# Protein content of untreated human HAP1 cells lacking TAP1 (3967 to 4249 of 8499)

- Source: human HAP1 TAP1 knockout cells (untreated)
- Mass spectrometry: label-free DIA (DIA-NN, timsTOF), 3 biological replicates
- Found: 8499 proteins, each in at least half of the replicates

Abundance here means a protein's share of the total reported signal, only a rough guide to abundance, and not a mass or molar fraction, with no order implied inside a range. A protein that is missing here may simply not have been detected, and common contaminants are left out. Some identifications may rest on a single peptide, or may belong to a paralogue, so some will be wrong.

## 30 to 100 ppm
symbol	name
ABCB8	Mitochondrial potassium channel ATP-binding subunit
ACAD11	Acyl-CoA dehydrogenase family member 11
ACSS2	Acetyl-coenzyme A synthetase, cytoplasmic
ACTR1B	Beta-centractin
AEBP2	Zinc finger protein AEBP2
AGO2	Protein argonaute-2
AKAP8	A-kinase anchor protein 8
ALCAM	CD166 antigen
ALG2	Alpha-1,3/1,6-mannosyltransferase ALG2
ALG3	Dol-P-Man:Man(5)GlcNAc(2)-PP-Dol alpha-1,3-mannosyltransferase
ANAPC5	Anaphase-promoting complex subunit 5
AP1S1	AP-1 complex subunit sigma-1A
AP3S2	AP-3 complex subunit sigma-2
AP5B1	AP-5 complex subunit beta-1
ARFGAP3	ADP-ribosylation factor GTPase-activating protein 3
ARFGEF2	Brefeldin A-inhibited guanine nucleotide-exchange protein 2
ARHGAP18	Rho GTPase-activating protein 18
ARHGAP5	Rho GTPase-activating protein 5
ARL6IP4	ADP-ribosylation factor-like protein 6-interacting protein 4
ARMC10	Armadillo repeat-containing protein 10
ARMC9	LisH domain-containing protein ARMC9
ATAD5	ATPase family AAA domain-containing protein 5
ATL1	Atlastin-1
ATP6V1D	V-type proton ATPase subunit D
ATRAID	All-trans retinoic acid-induced differentiation factor
AVL9	Late secretory pathway protein AVL9 homolog
BAG5	BAG family molecular chaperone regulator 5
BCAT2	Branched-chain-amino-acid aminotransferase, mitochondrial
BCL10	B-cell lymphoma/leukemia 10
BDH1	D-beta-hydroxybutyrate dehydrogenase, mitochondrial
BRCC3	Lys-63-specific deubiquitinase BRCC36
BRD8	Bromodomain-containing protein 8
BROX	BRO1 domain-containing protein BROX
C11orf98	Uncharacterized protein C11orf98
CAND2	Cullin-associated NEDD8-dissociated protein 2
CANT1	Soluble calcium-activated nucleotidase 1
CARMIL1	F-actin-uncapping protein LRRC16A
CBR3	Carbonyl reductase [NADPH] 3
CCDC137	Coiled-coil domain-containing protein 137
CCDC22	Coiled-coil domain-containing protein 22
CCDC9	Coiled-coil domain-containing protein 9
CCNDBP1	Cyclin-D1-binding protein 1
CDC45	Cell division control protein 45 homolog
CDCA2	Cell division cycle-associated protein 2
CDKN2AIPNL	CDKN2AIP N-terminal-like protein
CERS6	Ceramide synthase 6
CETN2	Centrin-2
CHMP4A	Charged multivesicular body protein 4a
CHST14	Carbohydrate sulfotransferase 14
CIZ1	Cip1-interacting zinc finger protein
CNOT8	CCR4-NOT transcription complex subunit 8
CNOT9	CCR4-NOT transcription complex subunit 9
COA3	Cytochrome c oxidase assembly factor 3 homolog, mitochondrial
COX7C	Cytochrome c oxidase subunit 7C, mitochondrial
CRYZL1	Quinone oxidoreductase-like protein 1
CSRP1	Cysteine and glycine-rich protein 1
CTTNBP2NL	CTTNBP2 N-terminal-like protein
CTU2	Cytoplasmic tRNA 2-thiolation protein 2
CWC27	Spliceosome-associated protein CWC27 homolog
CXorf38	Uncharacterized protein CXorf38
CYP2S1	Cytochrome P450 2S1
DCAF5	DDB1- and CUL4-associated factor 5
DCP1A	mRNA-decapping enzyme 1A
DDAH2	Putative hydrolase DDAH2
DENND4C	DENN domain-containing protein 4C
DERPC	Decreased expression in renal and prostate cancer protein
DIAPH2	Protein diaphanous homolog 2
DIAPH3	Protein diaphanous homolog 3
DNMT3A	DNA (cytosine-5)-methyltransferase 3A
DPH2	2-(3-amino-3-carboxypropyl)histidine synthase subunit 2
DPH5	Diphthine methyl ester synthase
DUS2	tRNA-dihydrouridine(20) synthase [NAD(P)+]-like
DUSP23	Dual specificity protein phosphatase 23
DYNLT3	Dynein light chain Tctex-type 3
ECT2	Protein ECT2
EEF2K	Eukaryotic elongation factor 2 kinase
EMC9	ER membrane protein complex subunit 9
EOGT	EGF domain-specific O-linked N-acetylglucosamine transferase
EPDR1	Mammalian ependymin-related protein 1
ERLEC1	Endoplasmic reticulum lectin 1
ETFDH	Electron transfer flavoprotein-ubiquinone oxidoreductase, mitochondrial
ETHE1	Persulfide dioxygenase ETHE1, mitochondrial
EXOC5	Exocyst complex component 5
EXOC8	Exocyst complex component 8
EXOG	Nuclease EXOG, mitochondrial
FAM120C	Constitutive coactivator of PPAR-gamma-like protein 2
FBXO3	F-box only protein 3
FBXW11	F-box/WD repeat-containing protein 11
FHOD1	FH1/FH2 domain-containing protein 1
FIBP	Acidic fibroblast growth factor intracellular-binding protein
FNBP1	Formin-binding protein 1
FNDC3A	Fibronectin type-III domain-containing protein 3A
FYTTD1	UAP56-interacting factor
GALE	UDP-glucose 4-epimerase
GEMIN8	Gem-associated protein 8
GHDC	GH3 domain-containing protein
GINS1	DNA replication complex GINS protein PSF1
GNPAT	Dihydroxyacetone phosphate acyltransferase
GOLGA7	Golgin subfamily A member 7
GOLT1B	Vesicle transport protein GOT1B
GPATCH4	G patch domain-containing protein 4
GPR107	Protein GPR107
GRB10	Growth factor receptor-bound protein 10
GTF2E2	Transcription initiation factor IIE subunit beta
HAUS1	HAUS augmin-like complex subunit 1
HDGFL3	Hepatoma-derived growth factor-related protein 3
HDHD2	Haloacid dehalogenase-like hydrolase domain-containing protein 2
HERC4	Probable E3 ubiquitin-protein ligase HERC4
HIP1R	Huntingtin-interacting protein 1-related protein
HOMER1	Homer protein homolog 1
HPS6	BLOC-2 complex member HPS6
HPSE	Heparanase
HSPA12A	Heat shock 70 kDa protein 12A
IFI30	Gamma-interferon-inducible lysosomal thiol reductase
IGSF8	Immunoglobulin superfamily member 8
INPP5B	Type II inositol 1,4,5-trisphosphate 5-phosphatase
INTS14	Integrator complex subunit 14
INTS6	Integrator complex subunit 6
INTS7	Integrator complex subunit 7
INTS8	Integrator complex subunit 8
ITM2A	Integral membrane protein 2A
ITPR3	Inositol 1,4,5-trisphosphate-gated calcium channel ITPR3
JAGN1	Protein jagunal homolog 1
KIAA2013	Uncharacterized protein KIAA2013
KIF14	Kinesin-like protein KIF14
KLC4	Kinesin light chain 4
LAMB1	Laminin subunit beta-1
LEMD2	LEM domain-containing protein 2
LGALSL	Galectin-related protein
LRPAP1	Alpha-2-macroglobulin receptor-associated protein
LUZP1	Leucine zipper protein 1
MACROH2A2	Core histone macro-H2A.2
MAD2L2	Mitotic spindle assembly checkpoint protein MAD2B
MAN2A1	Alpha-mannosidase 2
MAP2K7	Dual specificity mitogen-activated protein kinase kinase 7
MAP3K15	Mitogen-activated protein kinase kinase kinase 15
MAP7D3	MAP7 domain-containing protein 3
MAZ	Myc-associated zinc finger protein
MED4	Mediator of RNA polymerase II transcription subunit 4
METTL1	tRNA (guanine-N(7)-)-methyltransferase
MGMT	Methylated-DNA--protein-cysteine methyltransferase
MICU1	Calcium uptake protein 1, mitochondrial
MIS18A	Protein Mis18-alpha
MKLN1	Muskelin
MORC3	MORC family CW-type zinc finger protein 3
MPST	3-mercaptopyruvate sulfurtransferase
MPV17L2	Mpv17-like protein 2
MRPL18	Large ribosomal subunit protein uL18m
MRPL4	Large ribosomal subunit protein uL4m
MRPL57	Large ribosomal subunit protein mL63
MTMR6	Phosphatidylinositol-3,5-bisphosphate 3-phosphatase MTMR6
MYO5B	Unconventional myosin-Vb
NADSYN1	Glutamine-dependent NAD(+) synthetase
NAV1	Neuron navigator 1
NCBP3	Nuclear cap-binding protein subunit 3
NDUFB4	NADH dehydrogenase [ubiquinone] 1 beta subcomplex subunit 4
NDUFB5	NADH dehydrogenase [ubiquinone] 1 beta subcomplex subunit 5, mitochondrial
NDUFB9	NADH dehydrogenase [ubiquinone] 1 beta subcomplex subunit 9
NEPRO	Nucleolus and neural progenitor protein
NFATC1	Nuclear factor of activated T-cells, cytoplasmic 1
NHEJ1	Non-homologous end-joining factor 1
NHSL1	NHS-like protein 1
NIT1	Deaminated glutathione amidase
NKIRAS2	NF-kappa-B inhibitor-interacting Ras-like protein 2
NME3	Nucleoside diphosphate kinase 3
NME7	Nucleoside diphosphate kinase homolog 7
NOM1	Nucleolar MIF4G domain-containing protein 1
NR2C2AP	Nuclear receptor 2C2-associated protein
NSL1	Kinetochore-associated protein NSL1 homolog
NSUN4	5-cytosine rRNA methyltransferase NSUN4
NSUN6	tRNA (cytosine(72)-C(5))-methyltransferase NSUN6
NUCB1	Nucleobindin-1
OCLN	Occludin
ORC4	Origin recognition complex subunit 4
PAGR1	PAXIP1-associated glutamate-rich protein 1
PALM3	Paralemmin-3
PANK2	Pantothenate kinase 2, mitochondrial
PARP14	Protein mono-ADP-ribosyltransferase PARP14
PDCD7	Programmed cell death protein 7
PDIA5	Protein disulfide-isomerase A5
PDK3	[Pyruvate dehydrogenase (acetyl-transferring)] kinase isozyme 3, mitochondrial
PDS5B	Sister chromatid cohesion protein PDS5 homolog B
PHC3	Polyhomeotic-like protein 3
PHF2	Lysine-specific demethylase PHF2
PHF3	PHD finger protein 3
PHRF1	PHD and RING finger domain-containing protein 1
PHYHIP	Phytanoyl-CoA hydroxylase-interacting protein
PIH1D1	PIH1 domain-containing protein 1
PITPNA	Phosphatidylinositol transfer protein alpha isoform
PKP1	Plakophilin-1
PMS1	PMS1 protein homolog 1
POGLUT1	Protein O-glucosyltransferase 1
POLR1F	DNA-directed RNA polymerase I subunit RPA43
POLR3B	DNA-directed RNA polymerase III subunit RPC2
PPCS	Phosphopantothenate--cysteine ligase
PPIL2	RING-type E3 ubiquitin-protein ligase PPIL2
PRMT7	Protein arginine N-methyltransferase 7
PRPSAP1	Phosphoribosyl pyrophosphate synthase-associated protein 1
PTDSS2	Phosphatidylserine synthase 2
PTPRJ	Receptor-type tyrosine-protein phosphatase eta
PUS3	tRNA pseudouridine(38/39) synthase
PYCR3	Pyrroline-5-carboxylate reductase 3
Q6ZSR9	Uncharacterized protein FLJ45252
RABGEF1	Rab5 GDP/GTP exchange factor
RAMAC	RNA guanine-N7 methyltransferase activating subunit
RARS2	Probable arginine--tRNA ligase, mitochondrial
RBM19	Probable RNA-binding protein 19
RBM27	RNA-binding protein 27
RBPJ	Recombining binding protein suppressor of hairless
RCN3	Reticulocalbin-3
RDH14	Retinol dehydrogenase 14
REEP4	Receptor expression-enhancing protein 4
REPS1	RalBP1-associated Eps domain-containing protein 1
RETSAT	All-trans-retinol 13,14-reductase
RFK	Riboflavin kinase
RIGI	Antiviral innate immune response receptor RIG-I
RNF14	E3 ubiquitin-protein ligase RNF14
RP9	Retinitis pigmentosa 9 protein
RPS6KB2	Ribosomal protein S6 kinase beta-2
RPUSD2	Pseudouridylate synthase RPUSD2
RRP36	Ribosomal RNA processing protein 36 homolog
RTN4IP1	NAD(P)H oxidoreductase RTN4IP1, mitochondrial
SARM1	NAD(+) hydrolase SARM1
SCPEP1	Retinoid-inducible serine carboxypeptidase
SDHD	Succinate dehydrogenase [ubiquinone] cytochrome b small subunit, mitochondrial
SESN2	Sestrin-2
SETD1A	Histone-lysine N-methyltransferase SETD1A
SETX	Probable helicase senataxin
SH3GL3	Endophilin-A3
SLC1A4	Neutral amino acid transporter A
SLC25A16	Solute carrier family 25 member 16
SLC25A17	Peroxisomal membrane protein PMP34
SLC25A30	Kidney mitochondrial carrier protein 1
SMAD3	Mothers against decapentaplegic homolog 3
SMAP2	Stromal membrane-associated protein 2
SMG8	Nonsense-mediated mRNA decay factor SMG8
SNF8	Vacuolar-sorting protein SNF8
SNX33	Sorting nexin-33
SPC25	Kinetochore protein Spc25
SPEN	Msx2-interacting protein
SPIN1	Spindlin-1
SQOR	Sulfide:quinone oxidoreductase, mitochondrial
SRR	Serine racemase
SSH3	Protein phosphatase Slingshot homolog 3
STARD7	StAR-related lipid transfer protein 7, mitochondrial
SYNGR3	Synaptogyrin-3
SZT2	KICSTOR complex protein SZT2
TAF7	Transcription initiation factor TFIID subunit 7
TIMM29	Mitochondrial import inner membrane translocase subunit Tim29
TMED8	Protein TMED8
TMEM160	Transmembrane protein 160
TMUB1	Transmembrane and ubiquitin-like domain-containing protein 1
TOP3A	DNA topoisomerase 3-alpha
TRAF2	TNF receptor-associated factor 2
TRAFD1	TRAF-type zinc finger domain-containing protein 1
TRAPPC2L	Trafficking protein particle complex subunit 2-like protein
TRIM11	E3 ubiquitin-protein ligase TRIM11
TRIM21	E3 ubiquitin-protein ligase TRIM21
TRIM26	Tripartite motif-containing protein 26
TRIM65	E3 ubiquitin-protein ligase TRIM65
TTC38	Tetratricopeptide repeat protein 38
UBE3C	Ubiquitin-protein ligase E3C
UBIAD1	UbiA prenyltransferase domain-containing protein 1
UBR1	E3 ubiquitin-protein ligase UBR1
ULBP3	UL16-binding protein 3
UQCRQ	Cytochrome b-c1 complex subunit 8
URGCP	Up-regulator of cell proliferation
USP11	Ubiquitin carboxyl-terminal hydrolase 11
USP4	Ubiquitin carboxyl-terminal hydrolase 4
UTP23	rRNA-processing protein UTP23 homolog
UXT	Protein UXT
VARS2	Valine--tRNA ligase, mitochondrial
VPS11	Vacuolar protein sorting-associated protein 11 homolog
VPS35L	VPS35 endosomal protein-sorting factor-like
VPS52	Vacuolar protein sorting-associated protein 52 homolog
WASH6P	WAS protein family homolog 6
WDR41	WD repeat-containing protein 41
WDR45B	WD repeat domain phosphoinositide-interacting protein 3
ZMIZ2	Zinc finger MIZ domain-containing protein 2
ZNF292	Zinc finger protein 292
ZNF462	Zinc finger protein 462
ZNF579	Zinc finger protein 579
ZNF618	Zinc finger protein 618